Title: C55A1.6 – DUF148 domain-containing protein, Caenorhabditis elegans

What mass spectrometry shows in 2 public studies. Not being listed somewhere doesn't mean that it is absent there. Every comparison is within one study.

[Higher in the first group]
- UV-B (60 mJ/cm2, 6 h) vs mock treatment, in whole L1 larvae of Caenorhabditis elegans (wild type N2): 24-fold (n=5)
- UV-B (60 mJ/cm2, 6 h) vs mock treatment, in whole L1 larvae of Caenorhabditis elegans lin-52(n771) mutants: 21-fold (n=5)
- ncl-1 RNAi vs control RNAi at adult day 6, in whole adult Caenorhabditis elegans worms fed E. coli HT115: 1.8-fold (n=5)